# REC3 Protein REDUCED CHLOROPLAST COVERAGE 3, Arabidopsis thaliana [F4HZK4]

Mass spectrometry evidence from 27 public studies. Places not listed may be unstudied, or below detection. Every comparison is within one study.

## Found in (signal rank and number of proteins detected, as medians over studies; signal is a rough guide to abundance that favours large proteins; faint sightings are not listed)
  rosette [rank 640 of 4000 (2 studies, 340 to 940)]
  seedling [rank 2000 of 4300 (11 studies, middle half 1800 to 2700)]
  shoot [rank 2500 of 4400 (3 studies, 1400 to 3300)]
  whole plant [rank 2700 of 5100 (2 studies, 2300 to 3200)]

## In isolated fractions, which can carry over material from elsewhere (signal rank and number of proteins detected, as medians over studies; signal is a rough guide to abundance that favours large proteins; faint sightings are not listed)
  leaf, cell wall [rank 580 of 2300 (1 study)]
  chloroplasts [rank 1000 of 3700 (1 study)]

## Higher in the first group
  imbibed (48 h) vs freshly harvested seeds, polysomal fraction [seeds of Arabidopsis thaliana accession Col-0]: 3.6-fold (n=3)
  24 h white light vs 0 h (etiolated) [whole seedlings of Arabidopsis thaliana Col-0 grown 3 days in the dark]: 4.9-fold (n=3)
  48 h white light vs 0 h (etiolated) [whole seedlings of Arabidopsis thaliana Col-0 grown 3 days in the dark]: 4.9-fold (n=3)
  72 h white light vs 0 h (etiolated) [whole seedlings of Arabidopsis thaliana Col-0 grown 3 days in the dark]: 3.6-fold (n=3)
  96 h white light vs 0 h (etiolated) [whole seedlings of Arabidopsis thaliana Col-0 grown 3 days in the dark]: 3.5-fold (n=3)
  proUBQ10::sfGFP-MfnG (OMY-producing) vs wild type [shoots of 14-day-old Arabidopsis thaliana seedlings grown on MS Gelzan plates]: 1.9-fold (n=3)

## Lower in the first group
  150 mM NaCl for 2 days vs untreated, in Col-0 [seedlings of Arabidopsis thaliana Col-0]: 1.6-fold (n=3)
  snap33-1 mutant vs wild type [12-day-old Arabidopsis thaliana seedlings]: 5.3-fold (n=3)
  cycloheximide (24 h) vs no cycloheximide (24 h), wild type [15-day-old Arabidopsis thaliana Col-0 seedlings grown on MS agar with 1% sucrose]: 1.5-fold (n=5)
  lincomycin vs untreated, in Col-0 [6-day-old Arabidopsis thaliana Col-0 seedlings]: quantified only in Col-0 control (n=3)
  lincomycin vs untreated, in gun1-102 mutant [6-day-old Arabidopsis thaliana gun1-102 mutant seedlings]: quantified only in gun1 control (n=3)
  carbon starvation vs control with carbon [Arabidopsis thaliana Col-0 plants]: quantified only in control (n=4)
  nitrogen starvation vs control with nitrogen [Arabidopsis thaliana Col-0 plants]: 9.9-fold (n=4)
  nitrogen starvation vs control with nitrogen, in atg5 knockout [Arabidopsis thaliana plants]: 19-fold (n=4)
  nitrogen starvation vs control with nitrogen, in atg8 nine-gene mutant [Arabidopsis thaliana plants]: 18-fold (n=4)

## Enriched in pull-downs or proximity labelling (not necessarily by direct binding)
  SPL-GFP anti-GFP pull-down vs input [anti-GFP pull-downs from nuclear extracts of induced inflorescences of Arabidopsis thaliana pSPL:SPL-GFP pAP1:AP1-GR ap1 cal plants at 9 days after induction vs nuclear extracts of induced inflorescences of Arabidopsis thaliana pSPL:SPL-GFP pAP1:AP1-GR ap1 cal plants at 9 days after induction]: quantified only in SPL-GFP IP (n=4)
  Turbo-FMT pull-down vs Turbo-YFP pull-down [streptavidin pull-downs of biotinylated proteins from Arabidopsis thaliana seedlings]: 2.6-fold (n=3)
  AHA-labelled click enrichment vs no-AHA control [click-enriched newly synthesized proteins from Arabidopsis thaliana seedlings]: 2.5-fold (n=4)
  TurboID-YFP-LTI6b pull-down vs untagged rhm1-1 background [streptavidin pull-downs from biotin-treated rhm1-1 mutant seedlings expressing TurboID-YFP-LTI6b vs streptavidin pull-downs from biotin-treated rhm1-1 mutant seedlings without TurboID construct]: 5.2-fold (n=3)